**Protein abundance in human RCC4 renal carcinoma cells under DMSO vehicle control (rows 1–452 of 6332)**

Human RCC4 clear-cell renal carcinoma cells were treated with DMSO for 24 hours as the vehicle control in a study mapping proline hydroxylation sites across the proteome. Whole-cell lysates were digested with trypsin and deglycosylated. The peptides were then separated by hydrophilic interaction chromatography (HILIC) into many fractions before LC-MS, because adding a hydroxyl group to proline makes a peptide more hydrophilic. Protein amounts here are label-free intensities summed over all fractions.

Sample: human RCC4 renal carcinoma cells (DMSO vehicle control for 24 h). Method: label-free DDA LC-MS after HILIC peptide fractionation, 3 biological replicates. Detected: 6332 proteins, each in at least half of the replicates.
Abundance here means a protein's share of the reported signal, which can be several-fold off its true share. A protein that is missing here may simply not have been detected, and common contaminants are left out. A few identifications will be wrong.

rank	gene	name	share (%)
1	VIM	Vimentin	3.7
2	H3C1/H3-4	Histone H3.1	1.8
3	H2BC4	Histone H2B type 1-C/E/F/G/I	1.3
4	ACTG1	Actin, cytoplasmic 2	1.3
5	H4C1	Histone H4	1.2
6	KRT8	Keratin, type II cytoskeletal 8	0.85
7	H2AC6/H2AC25/H2AC4	Histone H2A type 1-C	0.77
8	H2AX	Histone H2AX	0.69
9	TUBB4B	Tubulin beta-4B chain	0.67
10	LDHA	L-lactate dehydrogenase A chain	0.65
11	KRT19	Keratin, type I cytoskeletal 19	0.65
12	EEF1A1/EEF1A1P5	Elongation factor 1-alpha 1	0.64
13	GAPDH	Glyceraldehyde-3-phosphate dehydrogenase	0.63
14	RPS27A	Ubiquitin-ribosomal protein eS31 fusion protein	0.62
15	KRT18	Keratin, type I cytoskeletal 18	0.59
16	TUBB	Tubulin beta chain	0.55
17	LGALS1	Galectin-1	0.45
18	H1-2	Histone H1.2	0.45
19	PKM	Pyruvate kinase PKM	0.45
20	TUBA1B	Tubulin alpha-1B chain	0.44
21	ALDOA	Fructose-bisphosphate aldolase A	0.42
22	ENO1	Alpha-enolase	0.41
23	PGK1	Phosphoglycerate kinase 1	0.39
24	MYL6	Myosin light polypeptide 6	0.37
25	FLNA	Filamin-A	0.36
26	H3-7	Histone H3-7	0.35
27	HSPA8	Heat shock cognate 71 kDa protein	0.35
28	TPI1	Triosephosphate isomerase	0.34
29	ANXA2	Annexin A2	0.34
30	RPS13	Small ribosomal subunit protein uS15	0.33
31	MARCKS	Myristoylated alanine-rich C-kinase substrate	0.33
32	ACTN4	Alpha-actinin-4	0.33
33	CFL1	Cofilin-1	0.33
34	MYH9	Myosin-9	0.32
35	HSPB1	Heat shock protein beta-1	0.32
36	PFN1	Profilin-1	0.31
37	HSP90AB1	Heat shock protein HSP 90-beta	0.31
38	HSPD1	60 kDa heat shock protein, mitochondrial	0.29
39	HNRNPA2B1	Heterogeneous nuclear ribonucleoproteins A2/B1	0.28
40	PPIA	Peptidyl-prolyl cis-trans isomerase A	0.28
41	TPM4	Tropomyosin alpha-4 chain	0.27
42	PRDX1	Peroxiredoxin-1	0.27
43	NPM1	Nucleophosmin	0.27
44	S100A6	Protein S100-A6	0.27
45	ACTB	Actin, cytoplasmic 1	0.25
46	TPM1	Tropomyosin alpha-1 chain	0.25
47	HNRNPC	Heterogeneous nuclear ribonucleoproteins C1/C2	0.24
48	AHNAK	Neuroblast differentiation-associated protein AHNAK	0.22
49	TUBB8/TUBB8B	Tubulin beta-8 chain	0.22
50	HNRNPA1	Heterogeneous nuclear ribonucleoprotein A1	0.22
51	AKR1B1	Aldo-keto reductase family 1 member B1	0.22
52	NME2	Nucleoside diphosphate kinase B	0.21
53	RPL29	Large ribosomal subunit protein eL29	0.21
54	GLS	Glutaminase kidney isoform, mitochondrial	0.21
55	RPL7	Large ribosomal subunit protein uL30	0.21
56	YWHAZ	14-3-3 protein zeta/delta	0.2
57	CLIC1	Chloride intracellular channel protein 1	0.2
58	YBX1	Y-box-binding protein 1	0.2
59	BANF1	Barrier-to-autointegration factor	0.2
60	RPL6	Large ribosomal subunit protein eL6	0.19
61	RPLP2	Large ribosomal subunit protein P2	0.19
62	CTSD	Cathepsin D	0.19
63	HNRNPK	Heterogeneous nuclear ribonucleoprotein K	0.18
64	HNRNPM	Heterogeneous nuclear ribonucleoprotein M	0.18
65	GYS1	Glycogen [starch] synthase, muscle	0.18
66	HSPA6	Heat shock 70 kDa protein 6	0.18
67	SERPINH1	Serpin H1	0.18
68	HSPA5	Endoplasmic reticulum chaperone BiP	0.18
69	RPL13A	Large ribosomal subunit protein uL13	0.18
70	LDHB	L-lactate dehydrogenase B chain	0.17
71	LMNA	Prelamin-A/C	0.17
72	RPL13	Large ribosomal subunit protein eL13	0.17
73	RPS8	Small ribosomal subunit protein eS8	0.17
74	EEF2	Elongation factor 2	0.17
75	TAGLN2	Transgelin-2	0.17
76	HNRNPF	Heterogeneous nuclear ribonucleoprotein F	0.17
77	RPL3	Large ribosomal subunit protein uL3	0.17
78	RABGGTA	Geranylgeranyl transferase type-2 subunit alpha	0.17
79	MSN	Moesin	0.17
80	HSP90B1	Endoplasmin	0.17
81	ANXA5	Annexin A5	0.17
82	EIF4A1	Eukaryotic initiation factor 4A-I	0.16
83	PTMA	Prothymosin alpha	0.16
84	ANXA4	Annexin A4	0.16
85	H1-4	Histone H1.4	0.16
86	HSPE1	10 kDa heat shock protein, mitochondrial	0.16
87	GSTP1	Glutathione S-transferase P	0.16
88	RPS9	Small ribosomal subunit protein uS4	0.16
89	TAGLN	Transgelin	0.16
90	CALR	Calreticulin	0.16
91	HSPA9	Stress-70 protein, mitochondrial	0.16
92	VDAC1	Non-selective voltage-gated ion channel VDAC1	0.15
93	RPL18	Large ribosomal subunit protein eL18	0.15
94	HSP90AA1	Heat shock protein HSP 90-alpha	0.15
95	CSE1L	Exportin-2	0.15
96	PLEKHS1	Pleckstrin homology domain-containing family S member 1	0.15
97	CALM3/CALM2/CALM1	Calmodulin-3	0.15
98	YWHAE	14-3-3 protein epsilon	0.14
99	RPL7A	Large ribosomal subunit protein eL8	0.14
100	PDIA3	Protein disulfide-isomerase A3	0.14
101	EEF1D	Elongation factor 1-delta	0.14
102	AHCY	Adenosylhomocysteinase	0.14
103	ATP5F1B	ATP synthase F(1) complex subunit beta, mitochondrial	0.14
104	CAP1	Adenylyl cyclase-associated protein 1	0.14
105	RPL23	Large ribosomal subunit protein uL14	0.14
106	RPS11	Small ribosomal subunit protein uS17	0.14
107	EIF3C/EIF3CL	Eukaryotic translation initiation factor 3 subunit C	0.13
108	CNN3	Calponin-3	0.13
109	S100A11	Protein S100-A11	0.13
110	MACROH2A1	Core histone macro-H2A.1	0.13
111	ACTN1	Alpha-actinin-1	0.13
112	SLC25A6	ADP/ATP translocase 3	0.13
113	HNRNPA3	Heterogeneous nuclear ribonucleoprotein A3	0.13
114	MYH14	Myosin-14	0.13
115	LCP1	Plastin-2	0.13
116	RPS24	Small ribosomal subunit protein eS24	0.13
117	CAV1	Caveolin-1	0.13
118	PGAM1	Phosphoglycerate mutase 1	0.12
119	CSTB	Cystatin-B	0.12
120	PDIA6	Protein disulfide-isomerase A6	0.12
121	RALY	RNA-binding protein Raly	0.12
122	PLEC	Plectin	0.12
123	RPL4	Large ribosomal subunit protein uL4	0.12
124	P4HB	Protein disulfide-isomerase	0.12
125	FSCN1	Fascin	0.12
126	MDH2	Malate dehydrogenase, mitochondrial	0.12
127	RAN	GTP-binding nuclear protein Ran	0.12
128	GPI	Glucose-6-phosphate isomerase	0.12
129	FOCAD	Focadhesin	0.12
130	PYGB	Glycogen phosphorylase, brain form	0.11
131	PCBP1	Poly(rC)-binding protein 1	0.11
132	YWHAQ	14-3-3 protein theta	0.11
133	SNRNP200	U5 small nuclear ribonucleoprotein 200 kDa helicase	0.11
134	RPS23	Small ribosomal subunit protein uS12	0.11
135	VCL	Vinculin	0.11
136	RPL21	Large ribosomal subunit protein eL21	0.11
137	RPS2	Small ribosomal subunit protein uS5	0.11
138	ATP5F1A	ATP synthase F(1) complex subunit alpha, mitochondrial	0.11
139	YWHAG	14-3-3 protein gamma	0.11
140	TRIM4	E3 ubiquitin-protein ligase TRIM4	0.11
141	BASP1	Brain acid soluble protein 1	0.11
142	HNRNPU	Heterogeneous nuclear ribonucleoprotein U	0.11
143	RPS14	Small ribosomal subunit protein uS11	0.11
144	TMEM63B	Mechanosensitive cation channel TMEM63B	0.11
145	RPL34	Large ribosomal subunit protein eL34	0.11
146	CAVIN1	Caveolae-associated protein 1	0.11
147	VDAC2	Non-selective voltage-gated ion channel VDAC2	0.1
148	RPL14	Large ribosomal subunit protein eL14	0.1
149	RPL10A	Large ribosomal subunit protein uL1	0.1
150	YWHAB	14-3-3 protein beta/alpha	0.1
151	RPS25	Small ribosomal subunit protein eS25	0.1
152	TKT	Transketolase	0.1
153	RPL27	Large ribosomal subunit protein eL27	0.1
154	FBL	rRNA 2'-O-methyltransferase fibrillarin	0.1
155	NAP1L1	Nucleosome assembly protein 1-like 1	0.099
156	MYL9	Myosin regulatory light polypeptide 9	0.099
157	CORO1C	Coronin-1C	0.098
158	TUBA4A	Tubulin alpha-4A chain	0.097
159	FKBP1A	Peptidyl-prolyl cis-trans isomerase FKBP1A	0.097
160	RPSA/RPSA2	Small ribosomal subunit protein uS2	0.097
161	PEBP1	Phosphatidylethanolamine-binding protein 1	0.097
162	SLC25A3	Solute carrier family 25 member 3	0.097
163	SUMO2	Small ubiquitin-related modifier 2	0.095
164	RPLP0/RPLP0P6	Large ribosomal subunit protein uL10	0.095
165	LASP1	LIM and SH3 domain protein 1	0.094
166	CALD1	Caldesmon	0.093
167	PDIA4	Protein disulfide-isomerase A4	0.092
168	ACOX3	Peroxisomal acyl-coenzyme A oxidase 3	0.091
169	H2AZ2/H2AZ1	Histone H2A.V	0.091
170	EEF1G	Elongation factor 1-gamma	0.091
171	GDI2	Rab GDP dissociation inhibitor beta	0.09
172	RPL23A	Large ribosomal subunit protein uL23	0.09
173	RPS6	Small ribosomal subunit protein eS6	0.09
174	RPS7	Small ribosomal subunit protein eS7	0.09
175	RPS26/RPS26P11	Small ribosomal subunit protein eS26	0.089
176	RPL31	Large ribosomal subunit protein eL31	0.089
177	NCL	Nucleolin	0.089
178	RSL1D1	Ribosomal L1 domain-containing protein 1	0.089
179	RPL12	Large ribosomal subunit protein uL11	0.089
180	TXN	Thioredoxin	0.088
181	TLN1	Talin-1	0.088
182	RPL17	Large ribosomal subunit protein uL22	0.087
183	TSPYL1	Testis-specific Y-encoded-like protein 1	0.087
184	CDV3	Protein CDV3 homolog	0.087
185	HSPA1B/HSPA1A	Heat shock 70 kDa protein 1B	0.087
186	SH3BGRL3	SH3 domain-binding glutamic acid-rich-like protein 3	0.087
187	CLTC	Clathrin heavy chain 1	0.086
188	EIF5A/EIF5AL1	Eukaryotic translation initiation factor 5A-1	0.086
189	RPL35A	Large ribosomal subunit protein eL33	0.086
190	RPL5	Large ribosomal subunit protein uL18	0.085
191	RPL32	Large ribosomal subunit protein eL32	0.085
192	PRDX5	Peroxiredoxin-5, mitochondrial	0.085
193	MYADM	Myeloid-associated differentiation marker	0.084
194	ANXA1	Annexin A1	0.084
195	WDR1	WD repeat-containing protein 1	0.083
196	CCT8	T-complex protein 1 subunit theta	0.083
197	HINT1	Adenosine 5'-monophosphoramidase HINT1	0.082
198	YWHAH	14-3-3 protein eta	0.082
199	NDRG1	Protein NDRG1	0.082
200	RPS3A	Small ribosomal subunit protein eS1	0.082
201	SP100	Nuclear autoantigen Sp-100	0.082
202	PABPC1	Polyadenylate-binding protein 1	0.081
203	EZR	Ezrin	0.081
204	VAT1	Synaptic vesicle membrane protein VAT-1 homolog	0.08
205	HNRNPH1	Heterogeneous nuclear ribonucleoprotein H	0.08
206	RPS20	Small ribosomal subunit protein uS10	0.08
207	ABRACL	Costars family protein ABRACL	0.08
208	TFIP11	Tuftelin-interacting protein 11	0.079
209	RPS4X	Small ribosomal subunit protein eS4, X isoform	0.079
210	MYL12A	Myosin regulatory light chain 12A	0.078
211	SLC2A1	Solute carrier family 2, facilitated glucose transporter member 1	0.078
212	RPL24	Large ribosomal subunit protein eL24	0.078
213	QPRT	Nicotinate-nucleotide pyrophosphorylase [carboxylating]	0.077
214	UBA1	Ubiquitin-like modifier-activating enzyme 1	0.077
215	TUFM	Elongation factor Tu, mitochondrial	0.077
216	CALU	Calumenin	0.077
217	SNU13	NHP2-like protein 1	0.077
218	MIF	Macrophage migration inhibitory factor	0.077
219	HNRNPL	Heterogeneous nuclear ribonucleoprotein L	0.076
220	MVP	Major vault protein	0.076
221	CANX	Calnexin	0.076
222	RAP1B/RAP1BL	Ras-related protein Rap-1b	0.076
223	RPS18	Small ribosomal subunit protein uS13	0.075
224	RPS15A	Small ribosomal subunit protein uS8	0.075
225	RPS3	Small ribosomal subunit protein uS3	0.075
226	RPL22	Large ribosomal subunit protein eL22	0.075
227	HMGB1	High mobility group protein B1	0.075
228	PPIB	Peptidyl-prolyl cis-trans isomerase B	0.075
229	PCBP2	Poly(rC)-binding protein 2	0.074
230	RPS16	Small ribosomal subunit protein uS9	0.074
231	MAP4	Microtubule-associated protein 4	0.074
232	CD44	CD44 antigen	0.074
233	GANAB	Neutral alpha-glucosidase AB	0.074
234	AKAP12	A-kinase anchor protein 12	0.074
235	PFKP	ATP-dependent 6-phosphofructokinase, platelet type	0.073
236	RBM3	RNA-binding protein 3	0.073
237	CLIC4	Chloride intracellular channel protein 4	0.073
238	PSMA5	Proteasome subunit alpha type-5	0.072
239	EEF1B2	Elongation factor 1-beta	0.072
240	FASN	Fatty acid synthase	0.072
241	HSPA4	Heat shock 70 kDa protein 4	0.072
242	SLC3A2	Amino acid transporter heavy chain SLC3A2	0.072
243	PPIL3	Peptidyl-prolyl cis-trans isomerase-like 3	0.072
244	S100A10	Protein S100-A10	0.071
245	PLS3	Plastin-3	0.071
246	PRKCSH	Glucosidase 2 subunit beta	0.071
247	PARK7	Parkinson disease protein 7	0.071
248	RPL30	Large ribosomal subunit protein eL30	0.07
249	ITGB1	Integrin beta-1	0.07
250	H2BC21/H2BC3/H2BC17	Histone H2B type 2-E	0.07
251	KPNB1	Importin subunit beta-1	0.07
252	ACTR3	Actin-related protein 3	0.069
253	PSAP	Prosaposin	0.068
254	RPS5	Small ribosomal subunit protein uS7	0.068
255	SERBP1	SERPINE1 mRNA-binding protein 1	0.068
256	SNRPG	Small nuclear ribonucleoprotein G	0.068
257	PRPS1	Ribose-phosphate pyrophosphokinase 1	0.068
258	MOV10	Helicase MOV-10	0.067
259	RPL26	Large ribosomal subunit protein uL24	0.067
260	PPP2R1A	Serine/threonine-protein phosphatase 2A 65 kDa regulatory subunit A alpha isoform	0.067
261	ENO2	Gamma-enolase	0.066
262	RPS12	Small ribosomal subunit protein eS12	0.066
263	MATR3	Matrin-3	0.066
264	ARHGDIA	Rho GDP-dissociation inhibitor 1	0.065
265	XRCC6	X-ray repair cross-complementing protein 6	0.065
266	RPL18A	Large ribosomal subunit protein eL20	0.065
267	NME1	Nucleoside diphosphate kinase A	0.064
268	RPL8	Large ribosomal subunit protein uL2	0.064
269	RPN1	Dolichyl-diphosphooligosaccharide--protein glycosyltransferase subunit 1	0.064
270	PTBP1	Polypyrimidine tract-binding protein 1	0.064
271	VCP	Transitional endoplasmic reticulum ATPase	0.064
272	TUBB2A	Tubulin beta-2A chain	0.063
273	PSMD2	26S proteasome non-ATPase regulatory subunit 2	0.063
274	FLNB	Filamin-B	0.063
275	CCT3	T-complex protein 1 subunit gamma	0.063
276	RAB1A	Ras-related protein Rab-1A	0.063
277	RTN4	Reticulon-4	0.062
278	ZYX	Zyxin	0.062
279	TCP1	T-complex protein 1 subunit alpha	0.062
280	ALDH1A1	Aldehyde dehydrogenase 1A1	0.062
281	HDDC2	5'-deoxynucleotidase HDDC2	0.061
282	RPL11	Large ribosomal subunit protein uL5	0.061
283	RPL27A	Large ribosomal subunit protein uL15	0.061
284	KHSRP	Far upstream element-binding protein 2	0.061
285	NNMT	Nicotinamide N-methyltransferase	0.061
286	KMT2C	Histone-lysine N-methyltransferase 2C	0.061
287	CKAP4	Cytoskeleton-associated protein 4	0.06
288	CCT2	T-complex protein 1 subunit beta	0.06
289	SNRPD1	Small nuclear ribonucleoprotein Sm D1	0.06
290	PRDX3	Thioredoxin-dependent peroxide reductase, mitochondrial	0.059
291	RANBP1	Ran-specific GTPase-activating protein	0.059
292	WDR43	WD repeat-containing protein 43	0.059
293	LAMP1	Lysosome-associated membrane glycoprotein 1	0.059
294	SYNCRIP	Heterogeneous nuclear ribonucleoprotein Q	0.059
295	EPRS1	Bifunctional glutamate/proline--tRNA ligase	0.059
296	RPS19	Small ribosomal subunit protein eS19	0.059
297	RBMX	RNA-binding motif protein, X chromosome	0.058
298	NOP58	Nucleolar protein 58	0.058
299	NONO	Non-POU domain-containing octamer-binding protein	0.058
300	COTL1	Coactosin-like protein	0.058
301	RPL28	Large ribosomal subunit protein eL28	0.058
302	ALDOC	Fructose-bisphosphate aldolase C	0.058
303	RPS10	Small ribosomal subunit protein eS10	0.058
304	HLA-A	HLA class I histocompatibility antigen, A alpha chain	0.057
305	YBX3	Y-box-binding protein 3	0.057
306	PTGES3	Prostaglandin E synthase 3	0.057
307	ARPC4	Actin-related protein 2/3 complex subunit 4	0.057
308	TPM3	Tropomyosin alpha-3 chain	0.057
309	XRCC5	X-ray repair cross-complementing protein 5	0.057
310	CNN2	Calponin-2	0.057
311	RPL36	Large ribosomal subunit protein eL36	0.056
312	RAB11B	Ras-related protein Rab-11B	0.056
313	DSTN	Destrin	0.056
314	PHB1	Prohibitin 1	0.056
315	ILF3	Interleukin enhancer-binding factor 3	0.056
316	CCT7	T-complex protein 1 subunit eta	0.056
317	UNK	RING finger protein unkempt homolog	0.055
318	RCN1	Reticulocalbin-1	0.055
319	GNB2	Guanine nucleotide-binding protein G(I)/G(S)/G(T) subunit beta-2	0.055
320	EDIL3	EGF-like repeat and discoidin I-like domain-containing protein 3	0.055
321	DDX5	Probable ATP-dependent RNA helicase DDX5	0.055
322	HEATR1	HEAT repeat-containing protein 1	0.055
323	CROCC	Rootletin	0.054
324	IQGAP1	Ras GTPase-activating-like protein IQGAP1	0.054
325	PRDX4	Peroxiredoxin-4	0.054
326	ACLY	ATP-citrate synthase	0.054
327	GSTO1	Glutathione S-transferase omega-1	0.054
328	SOD2	Superoxide dismutase [Mn], mitochondrial	0.054
329	GOT2	Aspartate aminotransferase, mitochondrial	0.054
330	CS	Citrate synthase, mitochondrial	0.054
331	RPS17	Small ribosomal subunit protein eS17	0.053
332	NACA	Nascent polypeptide-associated complex subunit alpha, muscle-specific form	0.053
333	LMNB2	Lamin-B2	0.053
334	SLC25A5	ADP/ATP translocase 2	0.053
335	EIF2S3	Eukaryotic translation initiation factor 2 subunit 3	0.052
336	DDOST	Dolichyl-diphosphooligosaccharide--protein glycosyltransferase 48 kDa subunit	0.052
337	MDH1	Malate dehydrogenase, cytoplasmic	0.052
338	SRSF3	Serine/arginine-rich splicing factor 3	0.052
339	CCT4	T-complex protein 1 subunit delta	0.052
340	ALDH1B1	Aldehyde dehydrogenase X, mitochondrial	0.052
341	TXNDC5	Thioredoxin domain-containing protein 5	0.052
342	PDCD11	Protein RRP5 homolog	0.052
343	RACK1	Small ribosomal subunit protein RACK1	0.051
344	SFPQ	Splicing factor, proline- and glutamine-rich	0.051
345	PHB2	Prohibitin-2	0.051
346	CAPG	Macrophage-capping protein	0.051
347	SRSF7	Serine/arginine-rich splicing factor 7	0.051
348	RPL10	Large ribosomal subunit protein uL16	0.051
349	DDX3X	ATP-dependent RNA helicase DDX3X	0.051
350	FLOT2	Flotillin-2	0.051
351	SEPTIN7	Septin-7	0.051
352	APMAP	Adipocyte plasma membrane-associated protein	0.05
353	PCNA	Proliferating cell nuclear antigen	0.05
354	SLC7A5	Large neutral amino acids transporter small subunit 1	0.049
355	EIF4B	Eukaryotic translation initiation factor 4B	0.049
356	ERH	Enhancer of rudimentary homolog	0.049
357	S100A2	Protein S100-A2	0.049
358	NOP56	Nucleolar protein 56	0.049
359	TALDO1	Transaldolase	0.049
360	SOAT1	Sterol O-acyltransferase 1	0.048
361	ARF5	ADP-ribosylation factor 5	0.048
362	S100A13	Protein S100-A13	0.048
363	TUBB6	Tubulin beta-6 chain	0.048
364	PLIN3	Perilipin-3	0.048
365	RAB6A	Ras-related protein Rab-6A	0.048
366	S100A16	Protein S100-A16	0.048
367	SRP14	Signal recognition particle 14 kDa protein	0.047
368	CCT5	T-complex protein 1 subunit epsilon	0.047
369	CCT6A	T-complex protein 1 subunit zeta	0.047
370	GNAS	Guanine nucleotide-binding protein G(s) subunit alpha isoforms short	0.047
371	TPT1	Translationally-controlled tumor protein	0.047
372	MRPS31	Small ribosomal subunit protein mS31	0.047
373	ARHGAP1	Rho GTPase-activating protein 1	0.047
374	GLUD1	Glutamate dehydrogenase 1, mitochondrial	0.047
375	PAICS	Bifunctional phosphoribosylaminoimidazole carboxylase/phosphoribosylaminoimidazole succinocarboxamide synthetase	0.047
376	TAF15	TATA-binding protein-associated factor 2N	0.047
377	EIF6	Eukaryotic translation initiation factor 6	0.047
378	PEA15	Astrocytic phosphoprotein PEA-15	0.047
379	HM13	Signal peptide peptidase	0.047
380	FTSJ3	pre-rRNA 2'-O-ribose RNA methyltransferase FTSJ3	0.047
381	CACYBP	Calcyclin-binding protein	0.047
382	RPS27	Small ribosomal subunit protein eS27	0.046
383	ARPC1B	Actin-related protein 2/3 complex subunit 1B	0.046
384	HMGN2	Non-histone chromosomal protein HMG-17	0.046
385	MAPRE1	Microtubule-associated protein RP/EB family member 1	0.046
386	CYB5R3	NADH-cytochrome b5 reductase 3	0.046
387	CRYZ	Quinone oxidoreductase	0.046
388	ALYREF	THO complex subunit 4	0.046
389	COX4I1	Cytochrome c oxidase subunit 4 isoform 1, mitochondrial	0.046
390	STAG2	Cohesin subunit SA-2	0.046
391	UTP14A	U3 small nucleolar RNA-associated protein 14 homolog A	0.046
392	ACAT1	Acetyl-CoA acetyltransferase, mitochondrial	0.046
393	DPYSL2	Dihydropyrimidinase-related protein 2	0.046
394	CAPZA1	F-actin-capping protein subunit alpha-1	0.045
395	PSMD11	26S proteasome non-ATPase regulatory subunit 11	0.045
396	RPS15	Small ribosomal subunit protein uS19	0.045
397	MYO5C	Unconventional myosin-Vc	0.045
398	NEFL	Neurofilament light polypeptide	0.045
399	BLVRA	Biliverdin reductase A	0.045
400	BCAP31	B-cell receptor-associated protein 31	0.045
401	ST13/ST13P5/ST13P4	Hsc70-interacting protein	0.045
402	NUTF2	Nuclear transport factor 2	0.045
403	SYNM	Synemin	0.045
404	BTF3L4	Transcription factor BTF3 homolog 4	0.045
405	SRSF6	Serine/arginine-rich splicing factor 6	0.044
406	AIFM1	Apoptosis-inducing factor 1, mitochondrial	0.044
407	DDX39B	Spliceosome RNA helicase DDX39B	0.044
408	RPL35	Large ribosomal subunit protein uL29	0.044
409	AKR1A1	Aldo-keto reductase family 1 member A1	0.044
410	TPD52L2	Tumor protein D54	0.044
411	VPS35	Vacuolar protein sorting-associated protein 35	0.044
412	SSBP1	Single-stranded DNA-binding protein, mitochondrial	0.044
413	TFRC	Transferrin receptor protein 1	0.044
414	DBN1	Drebrin	0.044
415	BAG2	BAG family molecular chaperone regulator 2	0.044
416	RPL15	Large ribosomal subunit protein eL15	0.044
417	TMEM63A	Mechanosensitive cation channel TMEM63A	0.044
418	IMPDH2	Inosine-5'-monophosphate dehydrogenase 2	0.044
419	UIMC1	BRCA1-A complex subunit RAP80	0.043
420	AK2	Adenylate kinase 2, mitochondrial	0.043
421	NIBAN2	Protein Niban 2	0.043
422	GNG12	Guanine nucleotide-binding protein G(I)/G(S)/G(O) subunit gamma-12	0.043
423	SEPTIN9	Septin-9	0.043
424	RPN2	Dolichyl-diphosphooligosaccharide--protein glycosyltransferase subunit 2	0.043
425	HNRNPD	Heterogeneous nuclear ribonucleoprotein D0	0.043
426	RPL19	Large ribosomal subunit protein eL19	0.043
427	DEK	Protein DEK	0.043
428	GTPBP4	GTP-binding protein 4	0.043
429	SHMT2	Serine hydroxymethyltransferase, mitochondrial	0.043
430	RNH1	Ribonuclease inhibitor	0.043
431	APEX1	DNA repair nuclease/redox regulator APEX1	0.042
432	GLO1	Lactoylglutathione lyase	0.042
433	ILF2	Interleukin enhancer-binding factor 2	0.042
434	RRBP1	Ribosome-binding protein 1	0.042
435	NASP	Nuclear autoantigenic sperm protein	0.042
436	C1QBP	Complement component 1 Q subcomponent-binding protein, mitochondrial	0.042
437	SNRPD2	Small nuclear ribonucleoprotein Sm D2	0.041
438	CD99	CD99 antigen	0.041
439	ATP1A1	Sodium/potassium-transporting ATPase subunit alpha-1	0.041
440	PRDX6	Peroxiredoxin-6	0.041
441	SPTBN1	Spectrin beta chain, non-erythrocytic 1	0.041
442	NOL11	Nucleolar protein 11	0.041
443	KPNA4	Importin subunit alpha-3	0.041
444	HNRNPUL2	Heterogeneous nuclear ribonucleoprotein U-like protein 2	0.041
445	POLA1	DNA polymerase alpha catalytic subunit	0.041
446	CDC42	Cell division control protein 42 homolog	0.041
447	SRI	Sorcin	0.041
448	TUBB3	Tubulin beta-3 chain	0.04
449	BSG	Basigin	0.04
450	FLOT1	Flotillin-1	0.04
451	SND1	Staphylococcal nuclease domain-containing protein 1	0.04
452	PPP1CA	Serine/threonine-protein phosphatase PP1-alpha catalytic subunit	0.04

Vimentin, core histones, actin and tubulin lead the list, alongside the simple-epithelial keratins 8, 18 and 19, a combination typical of renal carcinoma cells. Glycolytic enzymes rank high, including LDHA, GAPDH, PKM, ALDOA, ENO1, PGK1 and TPI1. Because the peptides were fractionated by hydrophilicity and not measured as one unfractionated digest, the ranking may favour proteins rich in hydrophilic peptides.